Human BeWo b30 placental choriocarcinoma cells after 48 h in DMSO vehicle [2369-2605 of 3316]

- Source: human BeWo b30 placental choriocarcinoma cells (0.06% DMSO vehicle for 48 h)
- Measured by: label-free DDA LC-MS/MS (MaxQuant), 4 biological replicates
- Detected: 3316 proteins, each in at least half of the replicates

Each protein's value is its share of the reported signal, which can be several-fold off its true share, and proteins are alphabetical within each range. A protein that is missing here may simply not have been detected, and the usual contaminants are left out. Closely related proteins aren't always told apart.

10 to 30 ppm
gene_name	accession	protein
ACBD5	Q5T8D3	Acyl-CoA-binding domain-containing protein 5
ACTR2	P61160	Actin-related protein 2
ADAM15	Q13444	Disintegrin and metalloproteinase domain-containing protein 15
AIDA	Q96BJ3	Axin interactor, dorsalization-associated protein
AMD1	P17707	S-adenosylmethionine decarboxylase proenzyme
AP3S1	Q92572	AP-3 complex subunit sigma-1
APOL2	Q9BQE5	Apolipoprotein L2
APPL1	Q9UKG1	DCC-interacting protein 13-alpha
ARHGEF1	Q92888	Rho guanine nucleotide exchange factor 1
ARMT1	Q9H993	Damage-control phosphatase ARMT1
ATP6AP1	Q15904	V-type proton ATPase subunit S1
ATP6V1C1	P21283	V-type proton ATPase subunit C 1
BLOC1S2	Q6QNY1	Biogenesis of lysosome-related organelles complex 1 subunit 2
BYSL	Q13895	Bystin
C5orf24	Q7Z6I8	UPF0461 protein C5orf24
CDCA2	Q69YH5	Cell division cycle-associated protein 2
CDCA5	Q96FF9	Sororin
CDKN2AIP	Q9NXV6	CDKN2A-interacting protein
CEBPZ	Q03701	CCAAT/enhancer-binding protein zeta
CERT1	Q9Y5P4	Ceramide transfer protein
CMBL	Q96DG6	Carboxymethylenebutenolidase homolog
CMIP	Q8IY22	C-Maf-inducing protein
COMMD9	Q9P000	COMM domain-containing protein 9
COPRS	Q9NQ92	Coordinator of PRMT5 and differentiation stimulator
COQ9	O75208	Ubiquinone biosynthesis protein COQ9, mitochondrial
COX19	Q49B96	Cytochrome c oxidase assembly protein COX19
CRTC2	Q53ET0	CREB-regulated transcription coactivator 2
DCTD	P32321	Deoxycytidylate deaminase
DDX20	Q9UHI6	Probable ATP-dependent RNA helicase DDX20
DHX16	O60231	Pre-mRNA-splicing factor ATP-dependent RNA helicase DHX16
DHX38	Q92620	Pre-mRNA-splicing factor ATP-dependent RNA helicase PRP16
DLG5	Q8TDM6	Disks large homolog 5
DNAJC17	Q9NVM6	DnaJ homolog subfamily C member 17
DPP3	Q9NY33	Dipeptidyl peptidase 3
DSN1	Q9H410	Kinetochore-associated protein DSN1 homolog
EIF3E	P60228	Eukaryotic translation initiation factor 3 subunit E
EPS8	Q12929	Epidermal growth factor receptor kinase substrate 8
ESYT1	Q9BSJ8	Extended synaptotagmin-1
EXOSC10	Q01780	Exosome complex component 10
F3	P13726	Tissue factor
FAM107B	Q9H098	Protein FAM107B
FBL	P22087	rRNA 2'-O-methyltransferase fibrillarin
FEZ2	Q9UHY8	Fasciculation and elongation protein zeta-2
FOS	P01100	Protein c-Fos
FOXJ3	Q9UPW0	Forkhead box protein J3
GEMIN6	Q8WXD5	Gem-associated protein 6
GFPT1	Q06210	Glutamine--fructose-6-phosphate aminotransferase [isomerizing] 1
GGH	Q92820	Gamma-glutamyl hydrolase
GLYR1	Q49A26	Cytokine-like nuclear factor N-PAC
GPC1	P35052	Glypican-1
GTF3C3	Q9Y5Q9	General transcription factor 3C polypeptide 3
HIRIP3	Q9BW71	HIRA-interacting protein 3
HMG20B	Q9P0W2	SWI/SNF-related matrix-associated actin-dependent regulator of chromatin subfamily E member 1-related
IFT27	Q9BW83	Intraflagellar transport protein 27 homolog
IGF2BP2	Q9Y6M1	Insulin-like growth factor 2 mRNA-binding protein 2
IRF2BP2	Q7Z5L9	Interferon regulatory factor 2-binding protein 2
ITPK1	Q13572	Inositol-tetrakisphosphate 1-kinase
KAT7	O95251	Histone acetyltransferase KAT7
KLC4	Q9NSK0	Kinesin light chain 4
KLRG2	A4D1S0	Killer cell lectin-like receptor subfamily G member 2
KMT2D	O14686	Histone-lysine N-methyltransferase 2D
LGALS3BP	Q08380	Galectin-3-binding protein
LGALSL	Q3ZCW2	Galectin-related protein
LTA4H	P09960	Leukotriene A-4 hydrolase
MAP2K1	Q02750	Dual specificity mitogen-activated protein kinase kinase 1
MAZ	P56270	Myc-associated zinc finger protein
MED22	Q15528	Mediator of RNA polymerase II transcription subunit 22
MED28	Q9H204	Mediator of RNA polymerase II transcription subunit 28
MIER1	Q8N108	Mesoderm induction early response protein 1
MRPL14	Q6P1L8	Large ribosomal subunit protein uL14m
MRPL34	Q9BQ48	Large ribosomal subunit protein bL34m
MRPL39	Q9NYK5	Large ribosomal subunit protein mL39
MVP	Q14764	Major vault protein
MZT2A	Q6P582	Mitotic-spindle organizing protein 2A
NAE1	Q13564	NEDD8-activating enzyme E1 regulatory subunit
NCAPD2	Q15021	Condensin complex subunit 1
NFATC2	Q13469	Nuclear factor of activated T-cells, cytoplasmic 2
NFYA	P23511	Nuclear transcription factor Y subunit alpha
NKRF	O15226	NF-kappa-B-repressing factor
NOP10	Q9NPE3	H/ACA ribonucleoprotein complex subunit 3
NUP133	Q8WUM0	Nuclear pore complex protein Nup133
OTUD4	Q01804	OTU domain-containing protein 4
PALM3	A6NDB9	Paralemmin-3
PDCL	Q13371	Phosducin-like protein
PFN2	P35080	Profilin-2
PHC1	P78364	Polyhomeotic-like protein 1
POLR2H	P52434	DNA-directed RNA polymerases I, II, and III subunit RPABC3
POMK	Q9H5K3	Protein O-mannose kinase
PPIL3	Q9H2H8	Peptidyl-prolyl cis-trans isomerase-like 3
PPP1R8	Q12972	Nuclear inhibitor of protein phosphatase 1
PPP2R5D	Q14738	Serine/threonine-protein phosphatase 2A 56 kDa regulatory subunit delta isoform
PRKRIP1	Q9H875	PRKR-interacting protein 1
PRPF31	Q8WWY3	U4/U6 small nuclear ribonucleoprotein Prp31
PRPS1	P60891	Ribose-phosphate pyrophosphokinase 1
PRR14L	Q5THK1	Protein PRR14L
R3HDM1	Q15032	R3H domain-containing protein 1
RAB6A	P20340	Ras-related protein Rab-6A
RAPH1	Q70E73	Ras-associated and pleckstrin homology domains-containing protein 1
RBM24	Q9BX46	RNA-binding protein 24
RBM7	Q9Y580	RNA-binding protein 7
REPS1	Q96D71	RalBP1-associated Eps domain-containing protein 1
RPS15A	P62244	Small ribosomal subunit protein uS8
RPS3	P23396	Small ribosomal subunit protein uS3
RRP8	O43159	Ribosomal RNA-processing protein 8
SEPTIN6	Q14141	Septin-6
SLC12A2	P55011	Solute carrier family 12 member 2
SMARCA4	P51532	SWI/SNF-related matrix-associated actin-dependent regulator of chromatin subfamily A member 4
SMARCD2	Q92925	SWI/SNF-related matrix-associated actin-dependent regulator of chromatin subfamily D member 2
SPAG5	Q96R06	Sperm-associated antigen 5
SRGAP2	O75044	SLIT-ROBO Rho GTPase-activating protein 2
SRPRB	Q9Y5M8	Signal recognition particle receptor subunit beta
STX17	P56962	Syntaxin-17
SVIL	O95425	Supervillin
SVIP	Q8NHG7	Small VCP/p97-interacting protein
SYMPK	Q92797	Symplekin
TBL1XR1	Q9BZK7	F-box-like/WD repeat-containing protein TBL1XR1
TMX3	Q96JJ7	Protein disulfide-isomerase TMX3
TOLLIP	Q9H0E2	Toll-interacting protein
TRIOBP	Q9H2D6	TRIO and F-actin-binding protein
TSN	Q15631	Translin
UBAC1	Q9BSL1	Ubiquitin-associated domain-containing protein 1
UBE2A	P49459	Ubiquitin-conjugating enzyme E2 A
UBXN4	Q92575	UBX domain-containing protein 4
UTP18	Q9Y5J1	U3 small nucleolar RNA-associated protein 18 homolog
VLDLR	P98155	Very low-density lipoprotein receptor
VMA22	Q96NT0	Vacuolar ATPase assembly protein VMA22
VTI1A	Q96AJ9	Vesicle transport through interaction with t-SNAREs homolog 1A
WAC	Q9BTA9	WW domain-containing adapter protein with coiled-coil
WIPF1	O43516	WAS/WASL-interacting protein family member 1
WWTR1	Q9GZV5	WW domain-containing transcription regulator protein 1
ZCCHC9	Q8N567	Zinc finger CCHC domain-containing protein 9
ZFP91	Q96JP5	E3 ubiquitin-protein ligase ZFP91
ZGRF1	Q86YA3	5'-3' DNA helicase ZGRF1
ZNF292	O60281	Zinc finger protein 292
ZNF511	Q8NB15	Zinc finger protein 511

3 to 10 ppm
gene	accession	description
AAGAB	Q6PD74	Alpha- and gamma-adaptin-binding protein p34
ACADM	P11310	Medium-chain specific acyl-CoA dehydrogenase, mitochondrial
ACLY	P53396	ATP-citrate synthase
AFF4	Q9UHB7	AF4/FMR2 family member 4
AFG3L2	Q9Y4W6	Mitochondrial inner membrane m-AAA protease component AFG3L2
AFTPH	Q6ULP2	Aftiphilin
ARHGEF7	Q14155	Rho guanine nucleotide exchange factor 7
ARID2	Q68CP9	AT-rich interactive domain-containing protein 2
ASCC2	Q9H1I8	Activating signal cointegrator 1 complex subunit 2
BEND3	Q5T5X7	BEN domain-containing protein 3
BRD2	P25440	Bromodomain-containing protein 2
BSDC1	Q9NW68	BSD domain-containing protein 1
CCDC8	Q9H0W5	Coiled-coil domain-containing protein 8
CHCHD2	Q9Y6H1	Coiled-coil-helix-coiled-coil-helix domain-containing protein 2
CIAO1	O76071	Probable cytosolic iron-sulfur protein assembly protein CIAO1
CIZ1	Q9ULV3	Cip1-interacting zinc finger protein
CLDN6	P56747	Claudin-6
COMMD6	Q7Z4G1	COMM domain-containing protein 6
CROCC2	H7BZ55	Ciliary rootlet coiled-coil protein 2
CRTC1	Q6UUV9	CREB-regulated transcription coactivator 1
DCTN3	O75935	Dynactin subunit 3
DDA1	Q9BW61	DET1- and DDB1-associated protein 1
DDX6	P26196	Probable ATP-dependent RNA helicase DDX6
DHX15	O43143	ATP-dependent RNA helicase DHX15
DOP1A	Q5JWR5	Protein DOP1A
ECPAS	Q5VYK3	Proteasome adapter and scaffold protein ECM29
EIF3M	Q7L2H7	Eukaryotic translation initiation factor 3 subunit M
ELOA	Q14241	Elongin-A
FAF2	Q96CS3	FAS-associated factor 2
FAM114A2	Q9NRY5	Protein FAM114A2
FAM133B	Q5BKY9	Protein FAM133B
FAM76B	Q5HYJ3	Protein FAM76B
FDX2	Q6P4F2	Ferredoxin-2, mitochondrial
FKBP14	Q9NWM8	Peptidyl-prolyl cis-trans isomerase FKBP14
FNTA	P49354	Protein farnesyltransferase/geranylgeranyltransferase type-1 subunit alpha
FSAF1	Q8NDD1	40S small subunit processome assembly factor 1
GAB2	Q9UQC2	GRB2-associated-binding protein 2
GALK1	P51570	Galactokinase
GOLGA1	Q92805	Golgin subfamily A member 1
GPX4	P36969	Phospholipid hydroperoxide glutathione peroxidase GPX4
GRWD1	Q9BQ67	Glutamate-rich WD repeat-containing protein 1
GSTM1	P09488	Glutathione S-transferase Mu 1
HAT1	O14929	Histone acetyltransferase type B catalytic subunit
HMGN3	Q15651	High mobility group nucleosome-binding domain-containing protein 3
HSP90AA4P	Q58FG1	Putative heat shock protein HSP 90-alpha A4
INIP	Q9NRY2	SOSS complex subunit C
ISCA1	Q9BUE6	Iron-sulfur cluster assembly 1 homolog, mitochondrial
ISOC1	Q96CN7	Isochorismatase domain-containing protein 1
IVNS1ABP	Q9Y6Y0	Influenza virus NS1A-binding protein
KIF2A	O00139	Kinesin-like protein KIF2A
KPNA6	O60684	Importin subunit alpha-7
MAFF	Q9ULX9	Transcription factor MafF
MRPS27	Q92552	Small ribosomal subunit protein mS27
MTX2	O75431	Metaxin-2
MYOF	Q9NZM1	Myoferlin
MZT1	Q08AG7	Mitotic-spindle organizing protein 1
NAA38	Q9BRA0	N-alpha-acetyltransferase 38, NatC auxiliary subunit
NAV1	Q8NEY1	Neuron navigator 1
NECAP1	Q8NC96	Adaptin ear-binding coat-associated protein 1
NEXN	Q0ZGT2	Nexilin
NRBF2	Q96F24	Nuclear receptor-binding factor 2
NSMCE4A	Q9NXX6	Non-structural maintenance of chromosomes element 4 homolog A
NUP37	Q8NFH4	Nucleoporin Nup37
PARG	Q86W56	Poly(ADP-ribose) glycohydrolase
PATL1	Q86TB9	Protein PAT1 homolog 1
PFKP	Q01813	ATP-dependent 6-phosphofructokinase, platelet type
PGAM2	P15259	Phosphoglycerate mutase 2
PGD	P52209	6-phosphogluconate dehydrogenase, decarboxylating
PHF10	Q8WUB8	PHD finger protein 10
PITPNA	Q00169	Phosphatidylinositol transfer protein alpha isoform
PLCH1	Q4KWH8	1-phosphatidylinositol 4,5-bisphosphate phosphodiesterase eta-1
PLEKHG3	A1L390	Pleckstrin homology domain-containing family G member 3
RBM4B	Q9BQ04	RNA-binding protein 4B
RFK	Q969G6	Riboflavin kinase
RHOB	P62745	Rho-related GTP-binding protein RhoB
RMND5A	Q9H871	E3 ubiquitin-protein transferase RMND5A
RNASEH2C	Q8TDP1	Ribonuclease H2 subunit C
RPL18	Q07020	Large ribosomal subunit protein eL18
RPL26	P61254	Large ribosomal subunit protein uL24
RPL27	P61353	Large ribosomal subunit protein eL27
SCAMP2	O15127	Secretory carrier-associated membrane protein 2
SDF2	Q99470	Stromal cell-derived factor 2
SH3PXD2A	Q5TCZ1	SH3 and PX domain-containing protein 2A
SKA3	Q8IX90	Spindle and kinetochore-associated protein 3
SLK	Q9H2G2	STE20-like serine/threonine-protein kinase
SND1	Q7KZF4	Staphylococcal nuclease domain-containing protein 1
SP1	P08047	Transcription factor Sp1
SPOUT1	Q5T280	28S rRNA (uridine-N(3))-methyltransferase
SRP68	Q9UHB9	Signal recognition particle subunit SRP68
SYNRG	Q9UMZ2	Synergin gamma
TAF4	O00268	Transcription initiation factor TFIID subunit 4
TIA1	P31483	Cytotoxic granule associated RNA binding protein TIA1
TOMM40	O96008	Mitochondrial import receptor subunit TOM40 homolog
TRAF3IP3	Q9Y228	TRAF3-interacting JNK-activating modulator
TRAPPC8	Q9Y2L5	Trafficking protein particle complex subunit 8
TSC22D2	O75157	TSC22 domain family protein 2
TSG101	Q99816	Tumor susceptibility gene 101 protein
TXNL4A	P83876	Thioredoxin-like protein 4A
UBA6	A0AVT1	Ubiquitin-like modifier-activating enzyme 6
UBE2D2	P62837	Ubiquitin-conjugating enzyme E2 D2
UNC119B	A6NIH7	Protein unc-119 homolog B
VPS28	Q9UK41	Vacuolar protein sorting-associated protein 28 homolog